== cspD (Cold shock-like protein CspD), Pseudomonas aeruginosa ==

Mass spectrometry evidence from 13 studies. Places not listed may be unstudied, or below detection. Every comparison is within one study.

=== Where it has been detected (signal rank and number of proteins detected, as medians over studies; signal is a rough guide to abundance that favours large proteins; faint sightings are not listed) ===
- cultured cells — rank 760 of 2800 (11 studies, middle half 600 to 1300)
- intracellular in epithelial cells (Pseudomonas aeruginosa with Homo sapiens) — rank 2000 of 4200 (1 study)

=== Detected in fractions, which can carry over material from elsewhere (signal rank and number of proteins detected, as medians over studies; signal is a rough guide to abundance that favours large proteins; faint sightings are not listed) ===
- cultured cells, extracellular vesicles — rank 48 of 1800 (1 study)

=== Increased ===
- carbenicillin (4 h) vs untreated 4 h control — Pseudomonas aeruginosa clinical isolate LESlike1 grown in cation-adjusted Mueller-Hinton broth — 3.4x (n=4)
- transition to carbon starvation (immediately after switch) vs 48 h nitrogen starvation — Pseudomonas aeruginosa UCBPP-PA14 cells in MOPS minimal medium — 1.5x (n=4)

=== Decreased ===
- nutrient-replete growth vs 48 h nitrogen starvation — Pseudomonas aeruginosa UCBPP-PA14 cells in MOPS minimal medium — 2.8x (n=4)